SPAC8C9.04 Meiotically up-regulated protein C8C9.04, Schizosaccharomyces pombe

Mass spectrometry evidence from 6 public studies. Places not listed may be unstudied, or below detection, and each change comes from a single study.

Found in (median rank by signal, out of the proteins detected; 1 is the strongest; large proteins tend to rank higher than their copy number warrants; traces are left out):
- cultured cells: no. 420 of 1800 (4 studies, 47 to 860)

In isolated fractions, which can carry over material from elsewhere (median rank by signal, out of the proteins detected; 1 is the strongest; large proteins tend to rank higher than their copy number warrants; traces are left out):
- cultured cells, culture medium: no. 65 of 2800 (1 study)

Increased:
- fission yeast p41-nmt1:slp1 cells grown in EMM | thiamine (3 h, slp1 repression) vs no thiamine (3 h) | 1.5-fold (n=4)
- fission yeast p41-nmt1:slp1 cells grown in EMM | thiamine (4 h, slp1 repression) vs 0 h | 1.8-fold (n=4)
- fission yeast p41-nmt1:slp1 cells grown in EMM | thiamine (5 h, slp1 repression) vs 0 h | 1.7-fold (n=4)

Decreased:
- Schizosaccharomyces pombe whole-cell lysates | phosphate-free medium for 24 h vs before starvation | 1.5-fold
- culture medium of Schizosaccharomyces pombe cells grown in defined synthetic medium for 12 h | phosphate starvation for 12 h vs phosphate-replete medium | 2-fold (n=3)